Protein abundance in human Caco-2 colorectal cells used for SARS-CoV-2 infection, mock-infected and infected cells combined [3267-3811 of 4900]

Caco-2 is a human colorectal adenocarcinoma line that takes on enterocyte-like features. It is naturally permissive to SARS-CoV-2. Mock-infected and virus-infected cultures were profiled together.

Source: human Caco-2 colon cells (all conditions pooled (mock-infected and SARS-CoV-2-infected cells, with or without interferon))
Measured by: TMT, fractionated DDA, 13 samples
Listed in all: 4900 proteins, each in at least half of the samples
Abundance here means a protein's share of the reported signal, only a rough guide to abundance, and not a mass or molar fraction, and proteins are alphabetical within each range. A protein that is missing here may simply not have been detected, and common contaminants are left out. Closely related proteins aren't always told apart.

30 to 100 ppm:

| Gene | Name |
| --- | --- |
| ABCB6 | ATP-binding cassette sub-family B member 6 |
| ABT1 | Activator of basal transcription 1 |
| ACP2 | Lysosomal acid phosphatase |
| ACSS2 | Acetyl-coenzyme A synthetase, cytoplasmic |
| ACTR5 | Actin-related protein 5 |
| AMPD2 | AMP deaminase 2 |
| ATL3 | Atlastin-3 |
| BCL9L | B-cell CLL/lymphoma 9-like protein |
| BLOC1S2 | Biogenesis of lysosome-related organelles complex 1 subunit 2 |
| BRAP | BRCA1-associated protein |
| BRD2 | Bromodomain-containing protein 2 |
| C11orf54 | Ester hydrolase C11orf54 |
| CCDC134 | Coiled-coil domain-containing protein 134 |
| CEACAM5 | Cell adhesion molecule CEACAM5 |
| CEP43 | Centrosomal protein 43 |
| CGAS | Cyclic GMP-AMP synthase |
| CHMP3 | Charged multivesicular body protein 3 |
| CLASP2 | CLIP-associating protein 2 |
| CPSF4 | Cleavage and polyadenylation specificity factor subunit 4 |
| CPVL | Probable serine carboxypeptidase CPVL |
| CXorf38 | Uncharacterized protein CXorf38 |
| DAPK3 | Death-associated protein kinase 3 |
| DCAF1 | DDB1- and CUL4-associated factor 1 |
| DDX28 | Probable ATP-dependent RNA helicase DDX28 |
| DLGAP5 | Disks large-associated protein 5 |
| DNAAF10 | Dynein axonemal assembly factor 10 |
| DNAH5 | Dynein axonemal heavy chain 5 |
| DST | Dystonin |
| DYNLT1 | Dynein light chain Tctex-type 1 |
| EED | Polycomb protein EED |
| EPB41L5 | Band 4.1-like protein 5 |
| EPHA2 | Ephrin type-A receptor 2 |
| EPS8L3 | Epidermal growth factor receptor kinase substrate 8-like protein 3 |
| ERGIC1 | Endoplasmic reticulum-Golgi intermediate compartment protein 1 |
| ERVK3-1 | Endogenous retrovirus group K3 member 1 |
| EXOC6B | Exocyst complex component 6B |
| FAM32A | Protein FAM32A |
| FAM76B | Protein FAM76B |
| FAM83D | Protein FAM83D |
| GCC1 | GRIP and coiled-coil domain-containing protein 1 |
| GGPS1 | Geranylgeranyl pyrophosphate synthase |
| GLRX | Glutaredoxin-1 |
| GNAI2/GNAI1 | Guanine nucleotide-binding protein G(i) subunit alpha-2 |
| H3-3A | Histone H3.3 |
| HMGN4 | High mobility group nucleosome-binding domain-containing protein 4 |
| HPGD | 15-hydroxyprostaglandin dehydrogenase [NAD(+)] |
| INCENP | Inner centromere protein |
| K7ESF4 | Uncharacterized protein |
| KTI12 | Protein KTI12 homolog |
| LEMD2 | LEM domain-containing protein 2 |
| LIN28B | Protein lin-28 homolog B |
| LNPK | Endoplasmic reticulum junction formation protein lunapark |
| LZTFL1 | Leucine zipper transcription factor-like protein 1 |
| MALSU1 | Mitochondrial assembly of ribosomal large subunit protein 1 |
| MAP4K4/MINK1 | Mitogen-activated protein kinase kinase kinase kinase 4 |
| MED15 | Mediator of RNA polymerase II transcription subunit 15 |
| MED4 | Mediator of RNA polymerase II transcription subunit 4 |
| METTL1 | tRNA (guanine-N(7)-)-methyltransferase |
| METTL14 | N(6)-adenosine-methyltransferase non-catalytic subunit METTL14 |
| MRPL27 | Large ribosomal subunit protein bL27m |
| MRPL58 | Large ribosomal subunit protein mL62 |
| MRPS12 | Small ribosomal subunit protein uS12m |
| MRPS17 | Small ribosomal subunit protein uS17m |
| MRPS2 | Small ribosomal subunit protein uS2m |
| MTOR | Serine/threonine-protein kinase mTOR |
| NDE1 | Nuclear distribution protein nudE homolog 1 |
| NDUFS5 | NADH dehydrogenase [ubiquinone] iron-sulfur protein 5 |
| NFATC2 | Nuclear factor of activated T-cells, cytoplasmic 2 |
| NFYC | Nuclear transcription factor Y subunit gamma |
| NKIRAS2 | NF-kappa-B inhibitor-interacting Ras-like protein 2 |
| NOA1 | Nitric oxide-associated protein 1 |
| NUDT16L1 | Tudor-interacting repair regulator protein |
| OTULIN | Ubiquitin thioesterase otulin |
| PDLIM2 | PDZ and LIM domain protein 2 |
| PDP1 | [Pyruvate dehydrogenase [acetyl-transferring]]-phosphatase 1, mitochondrial |
| POLR1D | DNA-directed RNA polymerases I and III subunit RPAC2 |
| POLR2G | DNA-directed RNA polymerase II subunit RPB7 |
| POM121 | Nuclear envelope pore membrane protein POM 121 |
| PPP1R9B | Neurabin-2 |
| PREB | Guanine nucleotide-exchange factor SEC12 |
| PRPS1 | Ribose-phosphate pyrophosphokinase 1 |
| PSMB8 | Proteasome subunit beta type-8 |
| PTPRK | Receptor-type tyrosine-protein phosphatase kappa |
| QNG1 | Queuosine 5'-phosphate N-glycosylase/hydrolase |
| QTRT1 | Queuine tRNA-ribosyltransferase catalytic subunit 1 |
| RAB4A | Ras-related protein Rab-4A |
| RABEPK | Rab9 effector protein with kelch motifs |
| RAC3 | Ras-related C3 botulinum toxin substrate 3 |
| RBBP5 | Retinoblastoma-binding protein 5 |
| RBPMS | RNA-binding protein with multiple splicing |
| REPIN1 | DNA-binding protein REPIN1 |
| RFC2 | Replication factor C subunit 2 |
| RGPD3 | RanBP2-like and GRIP domain-containing protein 3 |
| RNF169 | E3 ubiquitin-protein ligase RNF169 |
| RNF2 | E3 ubiquitin-protein ligase RING2 |
| RPS19BP1 | Active regulator of SIRT1 |
| RRP36 | Ribosomal RNA processing protein 36 homolog |
| SCML2 | Sex comb on midleg-like protein 2 |
| SCO2 | Protein SCO2 homolog, mitochondrial |
| SLC4A7 | Sodium bicarbonate cotransporter 3 |
| SLX9 | Ribosome biogenesis protein SLX9 homolog |
| SMAD3/SMAD2 | Mothers against decapentaplegic homolog 3 |
| SNX30 | Sorting nexin-30 |
| SOX9 | Transcription factor SOX-9 |
| TAF6 | Transcription initiation factor TFIID subunit 6 |
| TBC1D5 | TBC1 domain family member 5 |
| TENT4B | Terminal nucleotidyltransferase 4B |
| TMEM126A | Transmembrane protein 126A |
| TOMM20 | Mitochondrial import receptor subunit TOM20 homolog |
| TOMM5 | Mitochondrial import receptor subunit TOM5 homolog |
| TPP1 | Tripeptidyl-peptidase 1 |
| TPRKB | EKC/KEOPS complex subunit TPRKB |
| TUBGCP3 | Gamma-tubulin complex component 3 |
| UBAC2 | Ubiquitin-associated domain-containing protein 2 |
| UBE2D1/UBE2D4 | Ubiquitin-conjugating enzyme E2 D1 |
| UBE2L6 | Ubiquitin/ISG15-conjugating enzyme E2 L6 |
| UHRF2 | E3 ubiquitin-protein ligase UHRF2 |
| UNG | Uracil-DNA glycosylase |
| UQCR10 | Cytochrome b-c1 complex subunit 9 |
| VAMP7 | Vesicle-associated membrane protein 7 |
| WASH3P/WASH2P | Putative WAS protein family homolog 3 |
| ZCCHC3 | Zinc finger CCHC domain-containing protein 3 |
| ZNF629 | Zinc finger protein 629 |
| ZNF787 | Zinc finger protein 787 |
| ZNF830 | Zinc finger protein 830 |
| ZNG1A/ZNG1C/ZNG1E/… | Zinc-regulated GTPase metalloprotein activator 1A |
| ZNHIT2 | Zinc finger HIT domain-containing protein 2 |

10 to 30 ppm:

| Gene | Description |
| --- | --- |
| AAGAB | Alpha- and gamma-adaptin-binding protein p34 |
| AAK1 | AP2-associated protein kinase 1 |
| ABAT | 4-aminobutyrate aminotransferase, mitochondrial |
| ABCD3 | ATP-binding cassette sub-family D member 3 |
| ACAD8 | Isobutyryl-CoA dehydrogenase, mitochondrial |
| ACADS | Short-chain specific acyl-CoA dehydrogenase, mitochondrial |
| ADGRG6 | Adhesion G-protein coupled receptor G6 |
| AGFG2 | Arf-GAP domain and FG repeat-containing protein 2 |
| AHNAK2 | Protein AHNAK2 |
| AHR | Aryl hydrocarbon receptor |
| ANKMY2 | Ankyrin repeat and MYND domain-containing protein 2 |
| ANKRD16 | Ankyrin repeat domain-containing protein 16 |
| ANKRD40 | Ankyrin repeat domain-containing protein 40 |
| ANKRD54 | Ankyrin repeat domain-containing protein 54 |
| ANKS1A | Ankyrin repeat and SAM domain-containing protein 1A |
| AP1S1 | AP-1 complex subunit sigma-1A |
| AP3S1 | AP-3 complex subunit sigma-1 |
| ARF6 | ADP-ribosylation factor 6 |
| ARHGEF11 | Rho guanine nucleotide exchange factor 11 |
| ARHGEF18 | Rho guanine nucleotide exchange factor 18 |
| ARID2 | AT-rich interactive domain-containing protein 2 |
| ARID3B | AT-rich interactive domain-containing protein 3B |
| ARID4B | AT-rich interactive domain-containing protein 4B |
| ARPIN | Arpin |
| ARSL | Arylsulfatase L |
| ASCC1 | Activating signal cointegrator 1 complex subunit 1 |
| ASCC3 | Activating signal cointegrator 1 complex subunit 3 |
| ASPM | Abnormal spindle-like microcephaly-associated protein |
| ATF2 | Cyclic AMP-dependent transcription factor ATF-2 |
| ATF7IP | Activating transcription factor 7-interacting protein 1 |
| ATP5MF | ATP synthase F(0) complex subunit f, mitochondrial |
| ATP6V0D1 | V-type proton ATPase subunit d 1 |
| B3GAT3 | Galactosylgalactosylxylosylprotein 3-beta-glucuronosyltransferase 3 |
| BABAM2 | BRISC and BRCA1-A complex member 2 |
| BAG4 | BAG family molecular chaperone regulator 4 |
| BAZ1A | Bromodomain adjacent to zinc finger domain protein 1A |
| BCAP29 | B-cell receptor-associated protein 29 |
| BCS1L | Mitochondrial chaperone BCS1 |
| BDH1 | D-beta-hydroxybutyrate dehydrogenase, mitochondrial |
| BIN3 | Bridging integrator 3 |
| BLOC1S1 | Biogenesis of lysosome-related organelles complex 1 subunit 1 |
| BUB1 | Mitotic checkpoint serine/threonine-protein kinase BUB1 |
| BUB1B | Mitotic checkpoint serine/threonine-protein kinase BUB1 beta |
| C15orf40 | UPF0235 protein C15orf40 |
| C19orf53 | Leydig cell tumor 10 kDa protein homolog |
| C1orf50 | Uncharacterized protein C1orf50 |
| C5orf22 | UPF0489 protein C5orf22 |
| C8orf82 | UPF0598 protein C8orf82 |
| CAPG | Macrophage-capping protein |
| CASKIN2 | Caskin-2 |
| CCDC137 | Coiled-coil domain-containing protein 137 |
| CCDC25 | Coiled-coil domain-containing protein 25 |
| CCDC50 | Coiled-coil domain-containing protein 50 |
| CCDC90B | Coiled-coil domain-containing protein 90B, mitochondrial |
| CCNB2 | G2/mitotic-specific cyclin-B2 |
| CCNK | Cyclin-K |
| CCNY | Cyclin-Y |
| CD14 | Monocyte differentiation antigen CD14 |
| CD320 | CD320 antigen |
| CDC42EP4 | Cdc42 effector protein 4 |
| CDCA5 | Sororin |
| CDK16/CDK18 | Cyclin-dependent kinase 16 |
| CDK5RAP1 | Mitochondrial tRNA methylthiotransferase CDK5RAP1 |
| CDKAL1 | Threonylcarbamoyladenosine tRNA methylthiotransferase |
| CDR2L | Cerebellar degeneration-related protein 2-like |
| CDYL | Chromodomain Y-like protein |
| CEP41 | Centrosomal protein of 41 kDa |
| CEP55 | Centrosomal protein of 55 kDa |
| CHCHD6 | MICOS complex subunit MIC25 |
| CHD2 | Chromodomain-helicase-DNA-binding protein 2 |
| CHMP7 | Charged multivesicular body protein 7 |
| CIAO2A | Cytosolic iron-sulfur assembly component 2A |
| CIP2A | Protein CIP2A |
| CKAP2 | Cytoskeleton-associated protein 2 |
| CMBL | Carboxymethylenebutenolidase homolog |
| CMC2 | COX assembly mitochondrial protein 2 homolog |
| CNOT9 | CCR4-NOT transcription complex subunit 9 |
| COA6 | Cytochrome c oxidase assembly factor 6 homolog |
| COL12A1 | Collagen alpha-1(XII) chain |
| COMMD5 | COMM domain-containing protein 5 |
| COMMD6 | COMM domain-containing protein 6 |
| COPG2 | Coatomer subunit gamma-2 |
| COQ6 | Ubiquinone biosynthesis monooxygenase COQ6, mitochondrial |
| COX14 | Cytochrome c oxidase assembly protein COX14 |
| CPNE2 | Copine-2 |
| CPQ | Carboxypeptidase Q |
| CPT1A | Carnitine O-palmitoyltransferase 1, liver isoform |
| CRELD1 | Protein disulfide isomerase CRELD1 |
| CST3 | Cystatin-C |
| CSTF2T | Cleavage stimulation factor subunit 2 tau variant |
| CTSH | Pro-cathepsin H |
| CTTNBP2NL | CTTNBP2 N-terminal-like protein |
| CUSTOS | Protein CUSTOS |
| CXXC1 | CXXC-type zinc finger protein 1 |
| CYB5R1 | NADH-cytochrome b5 reductase 1 |
| CYC1 | Cytochrome c1, heme protein, mitochondrial |
| CYP2S1 | Cytochrome P450 2S1 |
| CYP51A1 | Lanosterol 14-alpha demethylase |
| DCAF7 | DDB1- and CUL4-associated factor 7 |
| DCTN5 | Dynactin subunit 5 |
| DDX31 | ATP-dependent DNA helicase DDX31 |
| DDX51 | ATP-dependent RNA helicase DDX51 |
| DECR2 | Peroxisomal 2,4-dienoyl-CoA reductase [(3E)-enoyl-CoA-producing] |
| DHCR7 | 7-dehydrocholesterol reductase |
| DHRS7B | Dehydrogenase/reductase SDR family member 7B |
| DHX34 | Probable ATP-dependent RNA helicase DHX34 |
| DMAC2 | Distal membrane-arm assembly complex protein 2 |
| DMD | Dystrophin |
| DNAJB14 | DnaJ homolog subfamily B member 14 |
| DNAJC19 | Mitochondrial import inner membrane translocase subunit TIM14 |
| DUS2 | tRNA-dihydrouridine(20) synthase [NAD(P)+]-like |
| DUSP12 | Dual specificity protein phosphatase 12 |
| ECT2 | Protein ECT2 |
| EGLN1 | Egl nine homolog 1 |
| EHBP1 | EH domain-binding protein 1 |
| EHMT2 | Histone-lysine N-methyltransferase EHMT2 |
| EIF2B2 | Translation initiation factor eIF2B subunit beta |
| ELP3 | Elongator complex protein 3 |
| ENO2 | Gamma-enolase |
| EPB41 | Protein 4.1 |
| ERI1 | 3'-5' exoribonuclease 1 |
| EXOC2 | Exocyst complex component 2 |
| EXOC8 | Exocyst complex component 8 |
| EXOSC4 | Exosome complex component RRP41 |
| EXOSC9 | Exosome complex component RRP45 |
| EZH2 | Histone-lysine N-methyltransferase EZH2 |
| FAM111B | Serine protease FAM111B |
| FAM151A | Protein FAM151A |
| FAM210A | Protein FAM210A |
| FANCI | Fanconi anemia group I protein |
| FASTKD5 | FAST kinase domain-containing protein 5, mitochondrial |
| FBXL15 | F-box/LRR-repeat protein 15 |
| FCF1 | rRNA-processing protein FCF1 homolog |
| FERMT2 | Fermitin family homolog 2 |
| FLAD1 | FAD synthase |
| FLRT3 | Leucine-rich repeat transmembrane protein FLRT3 |
| FOXK2 | Forkhead box protein K2 |
| FOXP1 | Forkhead box protein P1 |
| FTH1 | Ferritin heavy chain |
| FTSJ1 | tRNA (cytidine(32)/guanosine(34)-2'-O)-methyltransferase |
| FXR2 | RNA-binding protein FXR2 |
| GAB1 | GRB2-associated-binding protein 1 |
| GABPA | GA-binding protein alpha chain |
| GALNT1 | Polypeptide N-acetylgalactosaminyltransferase 1 |
| GATB | Glutamyl-tRNA(Gln) amidotransferase subunit B, mitochondrial |
| GCAT | 2-amino-3-ketobutyrate coenzyme A ligase, mitochondrial |
| GEMIN4 | Gem-associated protein 4 |
| GFM2 | Ribosome-releasing factor 2, mitochondrial |
| GHDC | GH3 domain-containing protein |
| GIPC2 | PDZ domain-containing protein GIPC2 |
| GLE1 | mRNA export factor GLE1 |
| GLYCTK | Glycerate kinase |
| GMDS | GDP-mannose 4,6 dehydratase |
| GMNN | Geminin |
| GNA11 | Guanine nucleotide-binding protein subunit alpha-11 |
| GOSR1 | Golgi SNAP receptor complex member 1 |
| GPC3 | Glypican-3 |
| GPHN | Gephyrin |
| GRN | Progranulin |
| GRPEL2 | GrpE protein homolog 2, mitochondrial |
| GSDMD | Gasdermin-D |
| GSDME | Gasdermin-E |
| GSE1 | Genetic suppressor element 1 |
| GSK3A | Glycogen synthase kinase-3 alpha |
| GSK3B | Glycogen synthase kinase-3 beta |
| GSKIP | GSK3B-interacting protein |
| GTF2A2 | Transcription initiation factor IIA subunit 2 |
| GTF2H1 | General transcription factor IIH subunit 1 |
| GTPBP10 | GTP-binding protein 10 |
| H1-3 | Histone H1.3 |
| HAAO | 3-hydroxyanthranilate 3,4-dioxygenase |
| HDDC2 | 5'-deoxynucleotidase HDDC2 |
| HIGD2A | HIG1 domain family member 2A, mitochondrial |
| HIP1R | Huntingtin-interacting protein 1-related protein |
| HK1 | Hexokinase-1 |
| HMGCL | Hydroxymethylglutaryl-CoA lyase, mitochondrial |
| HOMER1 | Homer protein homolog 1 |
| HOOK2 | Protein Hook homolog 2 |
| HS2ST1 | Heparan sulfate 2-O-sulfotransferase 1 |
| IBA57 | Iron-sulfur cluster assembly factor IBA57, mitochondrial |
| ICE1 | Little elongation complex subunit 1 |
| IFRD2 | Interferon-related developmental regulator 2 |
| INIP | SOSS complex subunit C |
| IRF3 | Interferon regulatory factor 3 |
| ISCU | Iron-sulfur cluster assembly enzyme ISCU |
| ITPK1 | Inositol-tetrakisphosphate 1-kinase |
| ITPKA | Inositol-trisphosphate 3-kinase A |
| ITSN1 | Intersectin-1 |
| JMJD1C | Probable JmjC domain-containing histone demethylation protein 2C |
| KANK1 | KN motif and ankyrin repeat domain-containing protein 1 |
| KAT8 | Histone acetyltransferase KAT8 |
| KEAP1 | Kelch-like ECH-associated protein 1 |
| KIDINS220 | Kinase D-interacting substrate of 220 kDa |
| KMT2B | Histone-lysine N-methyltransferase 2B |
| KMT2D | Histone-lysine N-methyltransferase 2D |
| KYNU | Kynureninase |
| LAMP2 | Lysosome-associated membrane glycoprotein 2 |
| LANCL2 | LanC-like protein 2 |
| LDAH | Lipid droplet-associated hydrolase |
| LGALS3BP | Galectin-3-binding protein |
| LPCAT1 | Lysophosphatidylcholine acyltransferase 1 |
| LYPLAL1 | Lysophospholipase-like protein 1 |
| MAFF | Transcription factor MafF |
| MAN2A1 | Alpha-mannosidase 2 |
| MAX | Protein max |
| MBNL1 | Muscleblind-like protein 1 |
| MCEE | Methylmalonyl-CoA epimerase, mitochondrial |
| MCRIP1 | Mapk-regulated corepressor-interacting protein 1 |
| ME2 | NAD-dependent malic enzyme, mitochondrial |
| MED1 | Mediator of RNA polymerase II transcription subunit 1 |
| MEMO1 | Protein MEMO1 |
| MFN1 | Mitofusin-1 |
| MFN2 | Mitofusin-2 |
| MICOS10 | MICOS complex subunit MIC10 |
| MINPP1 | Multiple inositol polyphosphate phosphatase 1 |
| MORC2 | ATPase MORC2 |
| MPHOSPH6 | M-phase phosphoprotein 6 |
| MRPS14 | Small ribosomal subunit protein uS14m |
| MRPS30 | Large ribosomal subunit protein mL65 |
| MSI1 | RNA-binding protein Musashi homolog 1 |
| MT-ATP8 | ATP synthase F(0) complex subunit 8 |
| MTARC2 | Mitochondrial amidoxime reducing component 2 |
| MTMR14 | Phosphatidylinositol-3,5-bisphosphate 3-phosphatase MTMR14 |
| MVB12A | Multivesicular body subunit 12A |
| NAA25 | N-alpha-acetyltransferase 25, NatB auxiliary subunit |
| NADSYN1 | Glutamine-dependent NAD(+) synthetase |
| NBEAL2 | Neurobeachin-like protein 2 |
| NCEH1 | Neutral cholesterol ester hydrolase 1 |
| NDUFA13 | NADH dehydrogenase [ubiquinone] 1 alpha subcomplex subunit 13 |
| NDUFAF1 | Complex I intermediate-associated protein 30, mitochondrial |
| NDUFAF4 | NADH dehydrogenase [ubiquinone] 1 alpha subcomplex assembly factor 4 |
| NDUFAF7 | Protein arginine methyltransferase NDUFAF7, mitochondrial |
| NDUFB5 | NADH dehydrogenase [ubiquinone] 1 beta subcomplex subunit 5, mitochondrial |
| NDUFB7 | NADH dehydrogenase [ubiquinone] 1 beta subcomplex subunit 7 |
| NDUFS4 | NADH dehydrogenase [ubiquinone] iron-sulfur protein 4, mitochondrial |
| NECAP2 | Adaptin ear-binding coat-associated protein 2 |
| NEDD4L | E3 ubiquitin-protein ligase NEDD4-like |
| NEMF | Ribosome quality control complex subunit NEMF |
| NFRKB | Nuclear factor related to kappa-B-binding protein |
| NFU1 | NFU1 iron-sulfur cluster scaffold homolog, mitochondrial |
| NHEJ1 | Non-homologous end-joining factor 1 |
| NKAPD1 | Uncharacterized protein NKAPD1 |
| NMES1 | Normal mucosa of esophagus-specific gene 1 protein |
| NOL11 | Nucleolar protein 11 |
| NOPCHAP1 | NOP protein chaperone 1 |
| NPNT | Nephronectin |
| NRAS | GTPase NRas |
| NSD2 | Histone-lysine N-methyltransferase NSD2 |
| NSUN4 | 5-cytosine rRNA methyltransferase NSUN4 |
| NSUN6 | tRNA (cytosine(72)-C(5))-methyltransferase NSUN6 |
| NT5C | 5'(3')-deoxyribonucleotidase, cytosolic type |
| NT5C2 | Cytosolic purine 5'-nucleotidase |
| NT5DC2 | 5'-nucleotidase domain-containing protein 2 |
| NUMBL | Numb-like protein |
| NUP160 | Nuclear pore complex protein Nup160 |
| NVL | Nuclear valosin-containing protein-like |
| OS9 | Protein OS-9 |
| OSBPL2 | Oxysterol-binding protein-related protein 2 |
| OSBPL8 | Oxysterol-binding protein-related protein 8 |
| OTUD6B | Deubiquitinase OTUD6B |
| OXSM | 3-oxoacyl-[acyl-carrier-protein] synthase, mitochondrial |
| P3H1 | Prolyl 3-hydroxylase 1 |
| P3H3 | Prolyl 3-hydroxylase 3 |
| PAAF1 | Proteasomal ATPase-associated factor 1 |
| PAK4 | Serine/threonine-protein kinase PAK 4 |
| PALS1 | Protein PALS1 |
| PANK4 | 4'-phosphopantetheine phosphatase |
| PARN | Poly(A)-specific ribonuclease PARN |
| PARS2 | Probable proline--tRNA ligase, mitochondrial |
| PELO | Protein pelota homolog |
| PHF3 | PHD finger protein 3 |
| PHLDB2 | Pleckstrin homology-like domain family B member 2 |
| PI4K2A | Phosphatidylinositol 4-kinase type 2-alpha |
| PIK3R4 | Phosphoinositide 3-kinase regulatory subunit 4 |
| PIP5K1A | Phosphatidylinositol 4-phosphate 5-kinase type-1 alpha |
| PIR | Pirin |
| PITHD1 | PITH domain-containing protein 1 |
| PKN2 | Serine/threonine-protein kinase N2 |
| PLA2G12B | Group XIIB secretory phospholipase A2-like protein |
| PLEKHA6 | Pleckstrin homology domain-containing family A member 6 |
| POLR2H | DNA-directed RNA polymerases I, II, and III subunit RPABC3 |
| POLR2M | DNA-directed RNA polymerase II subunit GRINL1A, isoforms 4/5 |
| POLR3A | DNA-directed RNA polymerase III subunit RPC1 |
| POLR3E | DNA-directed RNA polymerase III subunit RPC5 |
| POP4 | Ribonuclease P protein subunit p29 |
| POP7 | Ribonuclease P protein subunit p20 |
| PPIL2 | RING-type E3 ubiquitin-protein ligase PPIL2 |
| PPT2 | Lysosomal thioesterase PPT2 |
| PPWD1 | Peptidylprolyl isomerase domain and WD repeat-containing protein 1 |
| PRKAB1 | 5'-AMP-activated protein kinase subunit beta-1 |
| PRPF38B | Pre-mRNA-splicing factor 38B |
| PRR15 | Proline-rich protein 15 |
| PTS | 6-pyruvoyl tetrahydrobiopterin synthase |
| PUM2 | Pumilio homolog 2 |
| PYCR3 | Pyrroline-5-carboxylate reductase 3 |
| RABGAP1L | Rab GTPase-activating protein 1-like, isoform 10 |
| RABL3 | Rab-like protein 3 |
| RAP2B | Ras-related protein Rap-2b |
| RB1 | Retinoblastoma-associated protein |
| RBM7 | RNA-binding protein 7 |
| RGN | Regucalcin |
| RIOX1 | Ribosomal oxygenase 1 |
| RIOX2 | Ribosomal oxygenase 2 |
| RPL37 | Large ribosomal subunit protein eL37 |
| RPP21 | Ribonuclease P protein subunit p21 |
| RPUSD2 | Pseudouridylate synthase RPUSD2 |
| RSBN1L | Lysine-specific demethylase RSBN1L |
| RSL24D1 | Probable ribosome biogenesis protein RLP24 |
| RSRC2 | Arginine/serine-rich coiled-coil protein 2 |
| RUFY2 | RUN and FYVE domain-containing protein 2 |
| SAR1B | Small COPII coat GTPase SAR1B |
| SCPEP1 | Retinoid-inducible serine carboxypeptidase |
| SDC4 | Syndecan-4 |
| SDSL | Serine dehydratase-like |
| SEC61A1 | Protein transport protein Sec61 subunit alpha isoform 1 |
| SERPINF1 | Pigment epithelium-derived factor |
| SETDB1 | Histone-lysine N-methyltransferase SETDB1 |
| SH2D4A | SH2 domain-containing protein 4A |
| SH3PXD2B | SH3 and PX domain-containing protein 2B |
| SHANK2 | SH3 and multiple ankyrin repeat domains protein 2 |
| SKIC3 | Superkiller complex protein 3 |
| SLC25A22 | Mitochondrial glutamate carrier 1 |
| SLC7A5 | Large neutral amino acids transporter small subunit 1 |
| SMARCAD1 | SWI/SNF-related matrix-associated actin-dependent regulator of chromatin subfamily A containing DEAD/H box 1 |
| SMARCD2 | SWI/SNF-related matrix-associated actin-dependent regulator of chromatin subfamily D member 2 |
| SMC1B | Structural maintenance of chromosomes protein 1B |
| SMPD4 | Sphingomyelin phosphodiesterase 4 |
| SNX27 | Sorting nexin-27 |
| SORBS2 | Sorbin and SH3 domain-containing protein 2 |
| SPAG5 | Sperm-associated antigen 5 |
| SPAG7 | Sperm-associated antigen 7 |
| SPAST | Spastin |
| SPC24 | Kinetochore protein Spc24 |
| SPCS2 | Signal peptidase complex subunit 2 |
| SPCS3 | Signal peptidase complex subunit 3 |
| SPG7 | Mitochondrial inner membrane m-AAA protease component paraplegin |
| SPRYD4 | SPRY domain-containing protein 4 |
| SREK1IP1 | Protein SREK1IP1 |
| STAG2 | Cohesin subunit SA-2 |
| STAU2 | Double-stranded RNA-binding protein Staufen homolog 2 |
| STK39 | STE20/SPS1-related proline-alanine-rich protein kinase |
| STRBP | Spermatid perinuclear RNA-binding protein |
| STRIP1 | Striatin-interacting protein 1 |
| STX12 | Syntaxin-12 |
| STX16 | Syntaxin-16 |
| STX4 | Syntaxin-4 |
| STXBP6 | Syntaxin-binding protein 6 |
| SUN1 | SUN domain-containing protein 1 |
| SUZ12 | Polycomb protein SUZ12 |
| SYNPO | Synaptopodin |
| SYTL2 | Synaptotagmin-like protein 2 |
| TAF10 | Transcription initiation factor TFIID subunit 10 |
| TARBP2 | RISC-loading complex subunit TARBP2 |
| TBC1D15 | TBC1 domain family member 15 |
| TBC1D9B | TBC1 domain family member 9B |
| TBCD | Tubulin-specific chaperone D |
| TFB1M | Dimethyladenosine transferase 1, mitochondrial |
| TIA1 | Cytotoxic granule associated RNA binding protein TIA1 |
| TIMM10 | Mitochondrial import inner membrane translocase subunit Tim10 |
| TIMM10B | Mitochondrial import inner membrane translocase subunit Tim10 B |
| TIMP3 | Metalloproteinase inhibitor 3 |
| TMED2 | Transmembrane emp24 domain-containing protein 2 |
| TMED7 | Transmembrane emp24 domain-containing protein 7 |
| TMEM238 | Transmembrane protein 238 |
| TMEM33 | Transmembrane protein 33 |
| TNFRSF10B | Tumor necrosis factor receptor superfamily member 10B |
| TOR1AIP2 | Torsin-1A-interacting protein 2 |
| TPK1 | Thiamine pyrophosphokinase 1 |
| TPMT | Thiopurine S-methyltransferase |
| TRADD | Tumor necrosis factor receptor type 1-associated DEATH domain protein |
| TRIM16 | Tripartite motif-containing protein 16 |
| TRIM21 | E3 ubiquitin-protein ligase TRIM21 |
| TRIM26 | Tripartite motif-containing protein 26 |
| TRIP4 | Activating signal cointegrator 1 |
| TRMT11 | tRNA (guanine(10)-N(2))-methyltransferase TRMT11 |
| TRRAP | Transformation/transcription domain-associated protein |
| TSEN54 | tRNA-splicing endonuclease subunit Sen54 |
| TTPAL | Alpha-tocopherol transfer protein-like |
| TXNDC9 | Thioredoxin domain-containing protein 9 |
| UBE2V2 | Ubiquitin-conjugating enzyme E2 variant 2 |
| UBR7 | Putative E3 ubiquitin-protein ligase UBR7 |
| UBXN6 | UBX domain-containing protein 6 |
| UQCRQ | Cytochrome b-c1 complex subunit 8 |
| USP19 | Ubiquitin carboxyl-terminal hydrolase 19 |
| USP36 | Ubiquitin carboxyl-terminal hydrolase 36 |
| UTP6 | U3 small nucleolar RNA-associated protein 6 homolog |
| VAC14 | Protein VAC14 homolog |
| VIPAS39 | Spermatogenesis-defective protein 39 homolog |
| VMA12 | Vacuolar ATPase assembly protein VMA12 |
| VPS13C | Intermembrane lipid transfer protein VPS13C |
| VPS33A | Vacuolar protein sorting-associated protein 33A |
| VPS33B | Vacuolar protein sorting-associated protein 33B |
| VPS37A | Vacuolar protein sorting-associated protein 37A |
| VPS45 | Vacuolar protein sorting-associated protein 45 |
| VPS51 | Vacuolar protein sorting-associated protein 51 homolog |
| VPS52 | Vacuolar protein sorting-associated protein 52 homolog |
| VRK2 | Serine/threonine-protein kinase VRK2 |
| WAC | WW domain-containing adapter protein with coiled-coil |
| WARS2 | Tryptophan--tRNA ligase, mitochondrial |
| WDR26 | WD repeat-containing protein 26 |
| WDR36 | WD repeat-containing protein 36 |
| WDR75 | WD repeat-containing protein 75 |
| WFS1 | Wolframin |
| XPO7 | Exportin-7 |
| XYLB | Xylulose kinase |
| ZBTB7B | Zinc finger and BTB domain-containing protein 7B |
| ZC3H7A | Zinc finger CCCH domain-containing protein 7A |
| ZC3H7B | Zinc finger CCCH domain-containing protein 7B |
| ZC3H8 | Zinc finger CCCH domain-containing protein 8 |
| ZC3HAV1L | Zinc finger CCCH-type antiviral protein 1-like |
| ZC3HC1 | Zinc finger C3HC-type protein 1 |
| ZNF217 | Zinc finger protein 217 |
| ZNF330 | Zinc finger protein 330 |
| ZNF579 | Zinc finger protein 579 |
| ZNF593 | Zinc finger protein 593 |
| ZNF598 | E3 ubiquitin-protein ligase ZNF598 |
| ZNRD2 | Protein ZNRD2 |
| ZWINT | Outer kinetochore KNL1 complex subunit ZWINT |